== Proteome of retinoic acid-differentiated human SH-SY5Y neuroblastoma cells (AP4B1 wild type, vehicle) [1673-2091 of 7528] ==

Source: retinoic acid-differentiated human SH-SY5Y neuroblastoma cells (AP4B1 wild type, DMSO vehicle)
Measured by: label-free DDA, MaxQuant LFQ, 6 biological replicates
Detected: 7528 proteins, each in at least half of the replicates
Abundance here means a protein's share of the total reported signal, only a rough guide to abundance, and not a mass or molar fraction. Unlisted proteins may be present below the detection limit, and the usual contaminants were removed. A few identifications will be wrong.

gene	protein	share (ppm)	detected in
RCC1	Regulator of chromosome condensation	86	6/6
CETN2	Centrin-2	86	6/6
PBDC1	Protein PBDC1	86	6/6
MRPS9	Small ribosomal subunit protein uS9m	86	6/6
SLC25A20	Mitochondrial carnitine/acylcarnitine carrier protein	86	6/6
VKORC1	Vitamin K epoxide reductase complex subunit 1	86	6/6
RGPD3	RanBP2-like and GRIP domain-containing protein 3	85	6/6
APOO	MICOS complex subunit MIC26	85	6/6
STAU2	Double-stranded RNA-binding protein Staufen homolog 2	85	6/6
CHLSN	Protein cholesin	85	6/6
TRIP13	Pachytene checkpoint protein 2 homolog	85	6/6
FAM174A	Membrane protein FAM174A	85	6/6
DPM1	Dolichol-phosphate mannosyltransferase subunit 1	85	6/6
ZC3HAV1L	Zinc finger CCCH-type antiviral protein 1-like	85	6/6
TIA1	Cytotoxic granule associated RNA binding protein TIA1	85	6/6
TAX1BP3	Tax1-binding protein 3	85	6/6
DCTN5	Dynactin subunit 5	85	6/6
NDUFA4	Cytochrome c oxidase subunit NDUFA4	84	6/6
U2SURP	U2 snRNP-associated SURP motif-containing protein	84	6/6
POLDIP3	Polymerase delta-interacting protein 3	84	6/6
EIF4EBP2	Eukaryotic translation initiation factor 4E-binding protein 2	84	6/6
NADK2	NAD kinase 2, mitochondrial	84	6/6
NT5C2	Cytosolic purine 5'-nucleotidase	84	6/6
SRSF11	Serine/arginine-rich splicing factor 11	84	6/6
DHCR24	Delta(24)-sterol reductase	84	6/6
NUDT2	Bis(5'-nucleosyl)-tetraphosphatase [asymmetrical]	84	6/6
FAM136A	Protein FAM136A	84	6/6
FBLL1	RNA 2'-O-methyltransferase FBLL1	84	6/6
TIGAR	Fructose-2,6-bisphosphatase TIGAR	84	6/6
LAMB1	Laminin subunit beta-1	84	6/6
CHMP4A	Charged multivesicular body protein 4a	83	6/6
SMARCA1	SWI/SNF-related matrix-associated actin-dependent regulator of chromatin subfamily A member 1	83	6/6
BCL2L13	Bcl-2-like protein 13	83	6/6
ERGIC1	Endoplasmic reticulum-Golgi intermediate compartment protein 1	83	6/6
ZMPSTE24	CAAX prenyl protease 1 homolog	83	6/6
POLR2C	DNA-directed RNA polymerase II subunit RPB3	83	6/6
TSFM	Elongation factor Ts, mitochondrial	83	6/6
RAD21	Double-strand-break repair protein rad21 homolog	83	6/6
THOP1	Thimet oligopeptidase	83	6/6
WDR82	WD repeat-containing protein 82	83	6/6
PEX19	Peroxisomal biogenesis factor 19	83	6/6
CYBC1	Cytochrome b-245 chaperone 1	83	6/6
DCTPP1	dCTP pyrophosphatase 1	83	6/6
TOMM34	Mitochondrial import receptor subunit TOM34	83	6/6
EBP	3-beta-hydroxysteroid-Delta(8),Delta(7)-isomerase	83	6/6
SNX2	Sorting nexin-2	83	6/6
SELENOF	Selenoprotein F	83	6/6
CMAS	N-acylneuraminate cytidylyltransferase	83	6/6
UBE3A	Ubiquitin-protein ligase E3A	83	6/6
CPT2	Carnitine O-palmitoyltransferase 2, mitochondrial	83	6/6
NTMT1	N-terminal Xaa-Pro-Lys N-methyltransferase 1	82	6/6
CNN2	Calponin-2	82	6/6
PIKFYVE	1-phosphatidylinositol 3-phosphate 5-kinase	82	6/6
AGO1	Protein argonaute-1	82	6/6
ATL1	Atlastin-1	82	6/6
LEMD2	LEM domain-containing protein 2	82	6/6
LSM14A	Protein LSM14 homolog A	82	6/6
ARL6IP5	PRA1 family protein 3	82	6/6
NDUFV2	NADH dehydrogenase [ubiquinone] flavoprotein 2, mitochondrial	82	6/6
SEPTIN3	Neuronal-specific septin-3	82	6/6
CFDP1	Craniofacial development protein 1	82	6/6
NAGK	N-acetyl-D-glucosamine kinase	82	6/6
SRP19	Signal recognition particle 19 kDa protein	82	6/6
CMBL	Carboxymethylenebutenolidase homolog	82	6/6
AKR7A2	Aflatoxin B1 aldehyde reductase member 2	82	6/6
UBTF	Nucleolar transcription factor 1	81	6/6
DST	Dystonin	81	6/6
CD276	CD276 antigen	81	6/6
CAPN2	Calpain-2 catalytic subunit	81	6/6
UBQLN4	Ubiquilin-4	81	6/6
SON	Protein SON	81	6/6
RRP1	Ribosomal RNA processing protein 1 homolog A	81	6/6
SSR1	Translocon-associated protein subunit alpha	81	6/6
TM9SF3	Transmembrane 9 superfamily member 3	81	6/6
ABCF2	ATP-binding cassette sub-family F member 2	81	6/6
ATRX	Transcriptional regulator ATRX	81	6/6
IDH3A	Isocitrate dehydrogenase [NAD] subunit alpha, mitochondrial	81	6/6
SYNJ2BP	Synaptojanin-2-binding protein	81	6/6
OSBP	Oxysterol-binding protein 1	81	6/6
ALK	ALK tyrosine kinase receptor	81	6/6
ATP6V1F	V-type proton ATPase subunit F	81	6/6
NDUFB9	NADH dehydrogenase [ubiquinone] 1 beta subcomplex subunit 9	81	6/6
SPAG9	C-Jun-amino-terminal kinase-interacting protein 4	80	6/6
NDUFA7	NADH dehydrogenase [ubiquinone] 1 alpha subcomplex subunit 7	80	6/6
ALDH3A2	Aldehyde dehydrogenase family 3 member A2	80	6/6
GFUS	GDP-L-fucose synthase	80	6/6
ACTR1B	Beta-centractin	80	6/6
SSR3	Translocon-associated protein subunit gamma	80	6/6
NCAM2	Neural cell adhesion molecule 2	80	6/6
PPID	Peptidyl-prolyl cis-trans isomerase D	80	6/6
PRCC	Proline-rich protein PRCC	80	6/6
AGPAT1	1-acyl-sn-glycerol-3-phosphate acyltransferase alpha	80	6/6
SUPV3L1	ATP-dependent RNA helicase SUPV3L1, mitochondrial	80	6/6
GLIPR2	Golgi-associated plant pathogenesis-related protein 1	80	6/6
SEC11A	Signal peptidase complex catalytic subunit SEC11A	80	6/6
IVD	Isovaleryl-CoA dehydrogenase, mitochondrial	80	6/6
IMPDH1	Inosine-5'-monophosphate dehydrogenase 1	80	6/6
SEL1L	Protein sel-1 homolog 1	80	6/6
RAB18	Ras-related protein Rab-18	79	6/6
TIMM9	Mitochondrial import inner membrane translocase subunit Tim9	79	6/6
ARGLU1	Arginine and glutamate-rich protein 1	79	6/6
MAP7D1	MAP7 domain-containing protein 1	79	6/6
CLASP1	CLIP-associating protein 1	79	6/6
RBM12	RNA-binding protein 12	79	6/6
SH3GL1	Endophilin-A2	79	6/6
TSR1	Pre-rRNA-processing protein TSR1 homolog	79	6/6
TIMM10	Mitochondrial import inner membrane translocase subunit Tim10	79	6/6
PPM1F	Protein phosphatase 1F	79	6/6
STUB1	E3 ubiquitin-protein ligase CHIP	79	6/6
EXOSC3	Exosome complex component RRP40	79	6/6
CSNK2A2	Casein kinase II subunit alpha'	79	6/6
TCF4	Transcription factor 4	79	6/6
ATXN2L	Ataxin-2-like protein	79	6/6
TRNT1	CCA tRNA nucleotidyltransferase 1, mitochondrial	79	6/6
NUBP1	Cytosolic Fe-S cluster assembly factor NUBP1	78	6/6
TBPL1	TATA box-binding protein-like 1	78	6/6
NUCB2	Nucleobindin-2	78	6/6
TFPI2	Tissue factor pathway inhibitor 2	78	6/6
SNAPIN	SNARE-associated protein Snapin	78	6/6
EIF2A	Eukaryotic translation initiation factor 2A	78	6/6
SNX1	Sorting nexin-1	78	6/6
BCL7C	B-cell CLL/lymphoma 7 protein family member C	78	6/6
PDCD11	Protein RRP5 homolog	78	6/6
CUL1	Cullin-1	78	6/6
SOD2	Superoxide dismutase [Mn], mitochondrial	78	6/6
FAM3C	Protein FAM3C	78	6/6
SHQ1	Protein SHQ1 homolog	78	4/6
LPCAT3	Lysophospholipid acyltransferase 5	78	6/6
LAP3	Cytosol aminopeptidase	78	6/6
L1CAM	Neural cell adhesion molecule L1	78	6/6
PPM1E	Protein phosphatase 1E	78	6/6
SDC1	Syndecan-1	77	6/6
NDUFB7	NADH dehydrogenase [ubiquinone] 1 beta subcomplex subunit 7	77	6/6
CHORDC1	Cysteine and histidine-rich domain-containing protein 1	77	6/6
MICAL1	[F-actin]-monooxygenase MICAL1	77	6/6
YTHDF3	YTH domain-containing family protein 3	77	6/6
NTPCR	Cancer-related nucleoside-triphosphatase	77	6/6
CSTF2	Cleavage stimulation factor subunit 2	77	6/6
AKAP12	A-kinase anchor protein 12	77	6/6
SACM1L	Phosphatidylinositol-3-phosphatase SAC1	77	6/6
ARHGAP17	Rho GTPase-activating protein 17	77	6/6
MIX23	Protein MIX23	77	6/6
EFNB2	Ephrin-B2	77	6/6
PHOX2B	Paired mesoderm homeobox protein 2B	77	6/6
MTREX	Exosome RNA helicase MTR4	77	6/6
PRPS2	Ribose-phosphate pyrophosphokinase 2	77	6/6
NUDT1	Oxidized purine nucleoside triphosphate hydrolase	77	6/6
ATAD1	Outer mitochondrial transmembrane helix translocase	77	6/6
ATL2	Atlastin-2	77	6/6
SYP	Synaptophysin	77	6/6
C18orf32	UPF0729 protein C18orf32	77	6/6
SRPK2	SRSF protein kinase 2	77	6/6
POFUT1	GDP-fucose protein O-fucosyltransferase 1	76	6/6
LIMD2	LIM domain-containing protein 2	76	6/6
ALDH5A1	Succinate-semialdehyde dehydrogenase, mitochondrial	76	6/6
CSK	Tyrosine-protein kinase CSK	76	6/6
MYL1/MYL3	Myosin light chain 1/3, skeletal muscle isoform	76	6/6
SUMO3	Small ubiquitin-related modifier 3	76	6/6
EHD1	EH domain-containing protein 1	76	6/6
PRPF3	U4/U6 small nuclear ribonucleoprotein Prp3	76	6/6
CTPS1	CTP synthase 1	76	6/6
PHRF1	PHD and RING finger domain-containing protein 1	76	6/6
RRAGC	Ras-related GTP-binding protein C	76	6/6
GRSF1	G-rich sequence factor 1	76	6/6
SEC62	Translocation protein SEC62	76	6/6
SNX3	Sorting nexin-3	76	6/6
PHF14	PHD finger protein 14	76	6/6
SPATS2L	SPATS2-like protein	76	6/6
PPAT	Amidophosphoribosyltransferase	76	6/6
IFT25	Intraflagellar transport protein 25 homolog	76	6/6
LSM14B	Protein LSM14 homolog B	76	6/6
TUBA4A	Tubulin alpha-4A chain	76	6/6
MTCL3	Microtubule cross-linking factor 3	76	6/6
GPS1	COP9 signalosome complex subunit 1	76	6/6
RCN1	Reticulocalbin-1	75	6/6
GPX4	Phospholipid hydroperoxide glutathione peroxidase GPX4	75	6/6
ARMT1	Damage-control phosphatase ARMT1	75	6/6
TBC1D23	TBC1 domain family member 23	75	6/6
TPM1	Tropomyosin alpha-1 chain	75	6/6
ERLIN1	Erlin-1	75	6/6
STX12	Syntaxin-12	75	6/6
NAA10	N-alpha-acetyltransferase 10	75	6/6
ADSS2	Adenylosuccinate synthetase isozyme 2	75	6/6
DPM3	Dolichol-phosphate mannosyltransferase subunit 3	75	6/6
MIEN1	Migration and invasion enhancer 1	75	6/6
FARSB	Phenylalanine--tRNA ligase beta subunit	75	6/6
PGM2	Phosphopentomutase	75	6/6
IPO4	Importin-4	75	6/6
TP53I3	Quinone oxidoreductase PIG3	75	6/6
YTHDC1	YTH domain-containing protein 1	75	6/6
DPF2	Zinc finger protein ubi-d4	75	6/6
EXT2	Exostosin-2	75	6/6
POLR2H	DNA-directed RNA polymerases I, II, and III subunit RPABC3	75	6/6
LAMTOR1	Ragulator complex protein LAMTOR1	75	6/6
MAP4K4	Mitogen-activated protein kinase kinase kinase kinase 4	75	6/6
GALE	UDP-glucose 4-epimerase	75	6/6
SNX4	Sorting nexin-4	75	6/6
UQCRB	Cytochrome b-c1 complex subunit 7	75	6/6
LGALS3BP	Galectin-3-binding protein	75	6/6
EMC1	ER membrane protein complex subunit 1	75	6/6
ACBD3	Golgi resident protein GCP60	75	6/6
CSTF3	Cleavage stimulation factor subunit 3	75	6/6
OAT	Ornithine aminotransferase, mitochondrial	75	6/6
SDF2L1	Stromal cell-derived factor 2-like protein 1	75	6/6
FKBP8	Peptidyl-prolyl cis-trans isomerase FKBP8	74	6/6
NUDCD2	NudC domain-containing protein 2	74	6/6
RAB3C	Ras-related protein Rab-3C	74	6/6
ZFR	Zinc finger RNA-binding protein	74	6/6
PRPSAP2	Phosphoribosyl pyrophosphate synthase-associated protein 2	74	6/6
FNBP1L	Formin-binding protein 1-like	74	6/6
AP3B2	AP-3 complex subunit beta-2	74	6/6
PPIL3	Peptidyl-prolyl cis-trans isomerase-like 3	74	6/6
GPC2	Glypican-2	74	6/6
PRKAR2B	cAMP-dependent protein kinase type II-beta regulatory subunit	74	6/6
NCS1	Neuronal calcium sensor 1	74	6/6
TAX1BP1	Tax1-binding protein 1	74	6/6
MEIS2	Homeobox protein Meis2	74	6/6
CACNA2D1	Voltage-dependent calcium channel subunit alpha-2/delta-1	74	6/6
BSG	Basigin	74	6/6
PAPOLA	Poly(A) polymerase alpha	73	6/6
CDC73	Parafibromin	73	6/6
MRPS22	Small ribosomal subunit protein mS22	73	6/6
TM9SF2	Transmembrane 9 superfamily member 2	73	6/6
MED11	Mediator of RNA polymerase II transcription subunit 11	73	6/6
NUP98	Nuclear pore complex protein Nup98-Nup96	73	6/6
STX1A	Syntaxin-1A	73	6/6
IPO8	Importin-8	73	6/6
GTF3C4	General transcription factor 3C polypeptide 4	73	6/6
NDUFA6	NADH dehydrogenase [ubiquinone] 1 alpha subcomplex subunit 6	73	6/6
PCYT2	Ethanolamine-phosphate cytidylyltransferase	73	6/6
TBRG4	FAST kinase domain-containing protein 4	73	6/6
PIGO	GPI ethanolamine phosphate transferase 3, catalytic subunit	73	6/6
PLRG1	Pleiotropic regulator 1	73	6/6
DAP3	Small ribosomal subunit protein mS29	73	6/6
PDXP	Chronophin	73	6/6
ACSL1	Long-chain-fatty-acid--CoA ligase 1	73	6/6
EXOSC10	Exosome complex component 10	72	6/6
USP9X	Ubiquitin carboxyl-terminal hydrolase 9X	72	6/6
SORD	Sorbitol dehydrogenase	72	6/6
GSN	Gelsolin	72	6/6
RTF1	RNA polymerase-associated protein RTF1 homolog	72	6/6
TBCE	Tubulin-specific chaperone E	72	6/6
NAT10	RNA cytidine acetyltransferase	72	6/6
QNG1	Queuosine 5'-phosphate N-glycosylase/hydrolase	72	6/6
YIPF5	Protein YIPF5	72	6/6
HARS2	Histidine--tRNA ligase, mitochondrial	72	6/6
ABRACL	Costars family protein ABRACL	72	6/6
POGLUT1	Protein O-glucosyltransferase 1	72	6/6
S100A11	Protein S100-A11	72	6/6
USP10	Ubiquitin carboxyl-terminal hydrolase 10	72	6/6
UGP2	UTP--glucose-1-phosphate uridylyltransferase	72	6/6
HAGH	Hydroxyacylglutathione hydrolase, mitochondrial	72	6/6
GNAI1	Guanine nucleotide-binding protein G(i) subunit alpha-1	72	6/6
TOP2A	DNA topoisomerase 2-alpha	72	6/6
PSMF1	Proteasome inhibitor PI31 subunit	72	6/6
KIF4A	Chromosome-associated kinesin KIF4A	72	6/6
ARHGAP36	Rho GTPase-activating protein 36	72	6/6
MYG1	MYG1 exonuclease	71	6/6
IKBIP	Inhibitor of nuclear factor kappa-B kinase-interacting protein	71	6/6
ARHGEF7	Rho guanine nucleotide exchange factor 7	71	6/6
ASAP2	Arf-GAP with SH3 domain, ANK repeat and PH domain-containing protein 2	71	6/6
MTA2	Metastasis-associated protein MTA2	71	6/6
PSPH	Phosphoserine phosphatase	71	6/6
SRSF5	Serine/arginine-rich splicing factor 5	71	6/6
NUP133	Nuclear pore complex protein Nup133	71	6/6
PSMG1	Proteasome assembly chaperone 1	71	6/6
LSS	Lanosterol synthase	71	6/6
PMPCB	Mitochondrial-processing peptidase subunit beta	71	6/6
YY1	Transcriptional repressor protein YY1	71	6/6
MPDU1	Mannose-P-dolichol utilization defect 1 protein	71	6/6
ZNF326	DBIRD complex subunit ZNF326	71	6/6
HEBP2	Heme-binding protein 2	71	6/6
MTAP	S-methyl-5'-thioadenosine phosphorylase	71	6/6
GGPS1	Geranylgeranyl pyrophosphate synthase	71	6/6
NXF1	Nuclear RNA export factor 1	71	6/6
DTYMK	Thymidylate kinase	71	6/6
GLRX	Glutaredoxin-1	70	6/6
HTATSF1	17S U2 SnRNP complex component HTATSF1	70	6/6
PES1	Pescadillo homolog	70	6/6
PUM1	Pumilio homolog 1	70	6/6
UBFD1	Ubiquitin domain-containing protein UBFD1	70	6/6
CAT	Catalase	70	6/6
OSBPL8	Oxysterol-binding protein-related protein 8	70	6/6
BRK1	Protein BRICK1	70	6/6
MAT2B	Methionine adenosyltransferase 2 subunit beta	70	6/6
DUSP3	Dual specificity protein phosphatase 3	70	6/6
NIT2	Omega-amidase NIT2	70	6/6
COPS6	COP9 signalosome complex subunit 6	70	6/6
ACYP1	Acylphosphatase-1	70	6/6
TRAF2	TNF receptor-associated factor 2	70	6/6
SYAP1	Synapse-associated protein 1	70	6/6
CD99	CD99 antigen	70	6/6
STRN	Striatin	70	6/6
SHTN1	Shootin-1	70	6/6
MACROD1	ADP-ribose glycohydrolase MACROD1	70	6/6
POLR2E	DNA-directed RNA polymerases I, II, and III subunit RPABC1	70	6/6
FAM120A	Constitutive coactivator of PPAR-gamma-like protein 1	70	6/6
ACOT13	Acyl-coenzyme A thioesterase 13	69	6/6
EPN1	Epsin-1	69	6/6
RPS29	Small ribosomal subunit protein uS14	69	6/6
LAMTOR4	Ragulator complex protein LAMTOR4	69	6/6
PLXNA4	Plexin-A4	69	6/6
HMBS	Porphobilinogen deaminase	69	6/6
DCUN1D1	DCN1-like protein 1	69	6/6
NLN	Neurolysin, mitochondrial	69	6/6
AIDA	Axin interactor, dorsalization-associated protein	69	6/6
CPE	Carboxypeptidase E	69	6/6
NUP107	Nuclear pore complex protein Nup107	69	6/6
NDUFA13	NADH dehydrogenase [ubiquinone] 1 alpha subcomplex subunit 13	69	6/6
PRRC2C	Protein PRRC2C	69	6/6
TMX2	Thioredoxin-related transmembrane protein 2	69	6/6
CLPTM1L	Lipid scramblase CLPTM1L	69	6/6
MRPL11	Large ribosomal subunit protein uL11m	69	6/6
TCAF1	TRPM8 channel-associated factor 1	69	6/6
GLUL	Glutamine synthetase	69	6/6
UQCRQ	Cytochrome b-c1 complex subunit 8	69	6/6
THY1	Thy-1 membrane glycoprotein	68	6/6
GSTK1	Glutathione S-transferase kappa 1	68	6/6
SP3	Transcription factor Sp3	68	6/6
PDCD6	Programmed cell death protein 6	68	6/6
RANBP10	Ran-binding protein 10	68	6/6
PGRMC2	Membrane-associated progesterone receptor component 2	68	6/6
RAB8A	Ras-related protein Rab-8A	68	6/6
AAMDC	Mth938 domain-containing protein	68	6/6
PTBP3	Polypyrimidine tract-binding protein 3	68	6/6
MVD	Diphosphomevalonate decarboxylase	68	6/6
BPI	Bactericidal permeability-increasing protein	68	6/6
ATP2B1	Plasma membrane calcium-transporting ATPase 1	68	6/6
PRKAR1A	cAMP-dependent protein kinase type I-alpha regulatory subunit	68	6/6
FLYWCH2	FLYWCH family member 2	68	6/6
MIA3	Transport and Golgi organization protein 1 homolog	68	6/6
SFRP1	Secreted frizzled-related protein 1	68	6/6
RBM42	RNA-binding protein 42	67	6/6
IRF2BP2	Interferon regulatory factor 2-binding protein 2	67	6/6
MRE11	Double-strand break repair protein MRE11	67	6/6
DIAPH1	Protein diaphanous homolog 1	67	6/6
HSPA13	Heat shock 70 kDa protein 13	67	6/6
ECPAS	Proteasome adapter and scaffold protein ECM29	67	6/6
DRAP1	Dr1-associated corepressor	67	6/6
ACTR10	Actin-related protein 10	67	6/6
CCDC47	PAT complex subunit CCDC47	67	6/6
ARMC10	Armadillo repeat-containing protein 10	67	6/6
LYPLAL1	Lysophospholipase-like protein 1	67	6/6
NCLN	BOS complex subunit NCLN	67	6/6
SLC25A22	Mitochondrial glutamate carrier 1	67	6/6
RAB3A	Ras-related protein Rab-3A	67	6/6
RPL7L1	Ribosomal protein uL30-like	67	6/6
UFC1	Ubiquitin-fold modifier-conjugating enzyme 1	67	6/6
COLGALT1	Procollagen galactosyltransferase 1	66	6/6
MTCL2	Microtubule cross-linking factor 2	66	6/6
HMGN3	High mobility group nucleosome-binding domain-containing protein 3	66	6/6
KPNA1	Importin subunit alpha-5	66	6/6
TJP1	Tight junction protein 1	66	6/6
COPS8	COP9 signalosome complex subunit 8	66	6/6
DDX56	Probable ATP-dependent RNA helicase DDX56	66	6/6
RAB5A	Ras-related protein Rab-5A	66	6/6
TRA2A	Transformer-2 protein homolog alpha	66	6/6
NACAD	NAC-alpha domain-containing protein 1	66	6/6
LRRC57	Leucine-rich repeat-containing protein 57	66	6/6
RABEP1	Rab GTPase-binding effector protein 1	66	6/6
NUP85	Nuclear pore complex protein Nup85	66	6/6
MRPL21	Large ribosomal subunit protein bL21m	66	6/6
PACSIN2	Protein kinase C and casein kinase substrate in neurons protein 2	66	6/6
ARHGEF2	Rho guanine nucleotide exchange factor 2	66	6/6
FAM50A	Protein FAM50A	66	6/6
ENY2	Transcription and mRNA export factor ENY2	66	6/6
PALLD	Palladin	66	6/6
SMARCD1	SWI/SNF-related matrix-associated actin-dependent regulator of chromatin subfamily D member 1	66	6/6
DOCK7	Dedicator of cytokinesis protein 7	66	6/6
HIBADH	3-hydroxyisobutyrate dehydrogenase, mitochondrial	66	6/6
DNAJC3	DnaJ homolog subfamily C member 3	66	6/6
OGT	UDP-N-acetylglucosamine--peptide N-acetylglucosaminyltransferase 110 kDa subunit	66	6/6
NDUFA12	NADH dehydrogenase [ubiquinone] 1 alpha subcomplex subunit 12	65	6/6
RBM17	Splicing factor 45	65	6/6
EIF4EBP1	Eukaryotic translation initiation factor 4E-binding protein 1	65	6/6
UBE2Q1	Ubiquitin-conjugating enzyme E2 Q1	65	6/6
STK4	Serine/threonine-protein kinase 4	65	6/6
UMPS	Uridine 5'-monophosphate synthase	65	6/6
WDR5	WD repeat-containing protein 5	65	6/6
MRPL46	Large ribosomal subunit protein mL46	65	6/6
MAVS	Mitochondrial antiviral-signaling protein	65	6/6
KIF2C	Kinesin-like protein KIF2C	65	6/6
STT3B	Dolichyl-diphosphooligosaccharide--protein glycosyltransferase subunit STT3B	65	6/6
RRP12	RRP12-like protein	65	6/6
LBR	Delta(14)-sterol reductase LBR	65	6/6
GNA13	Guanine nucleotide-binding protein subunit alpha-13	65	6/6
ZC3HAV1	Zinc finger CCCH-type antiviral protein 1	65	6/6
INTS3	Integrator complex subunit 3	65	6/6
VPS25	Vacuolar protein-sorting-associated protein 25	65	6/6
NHLRC2	NHL repeat-containing protein 2	65	6/6
EXOSC8	Exosome complex component RRP43	65	6/6
VAMP2	Vesicle-associated membrane protein 2	65	6/6
SCYL2	SCY1-like protein 2	65	6/6
PLCG1	1-phosphatidylinositol 4,5-bisphosphate phosphodiesterase gamma-1	65	6/6
MYADM	Myeloid-associated differentiation marker	65	6/6
DIS3	Exosome complex exonuclease RRP44	65	6/6
GOLGB1	Golgin subfamily B member 1	65	6/6
PHYHIPL	Phytanoyl-CoA hydroxylase-interacting protein-like	65	6/6
GSK3A	Glycogen synthase kinase-3 alpha	65	6/6
TSG101	Tumor susceptibility gene 101 protein	65	6/6
PRPF38A	Pre-mRNA-splicing factor 38A	65	6/6
AQR	RNA helicase aquarius	64	6/6
RBM10	RNA-binding protein 10	64	6/6
PON2	Serum paraoxonase/arylesterase 2	64	6/6
IDE	Insulin-degrading enzyme	64	6/6
DCAKD	Dephospho-CoA kinase domain-containing protein	64	6/6
SART1	U4/U6.U5 tri-snRNP-associated protein 1	64	6/6
SCFD1	Sec1 family domain-containing protein 1	64	6/6
ABI2	Abl interactor 2	64	6/6
CLCC1	Chloride channel CLIC-like protein 1	64	6/6
VPS28	Vacuolar protein sorting-associated protein 28 homolog	64	6/6
ISG20L2	Interferon-stimulated 20 kDa exonuclease-like 2	64	6/6
PLEKHA6	Pleckstrin homology domain-containing family A member 6	64	6/6
EDC3	Enhancer of mRNA-decapping protein 3	64	6/6
ATP13A1	Endoplasmic reticulum transmembrane helix translocase	64	6/6
CRYZ	Quinone oxidoreductase	64	6/6
BRCC3	Lys-63-specific deubiquitinase BRCC36	64	6/6
HLA-A	HLA class I histocompatibility antigen, A alpha chain	64	6/6
GAMT	Guanidinoacetate N-methyltransferase	64	6/6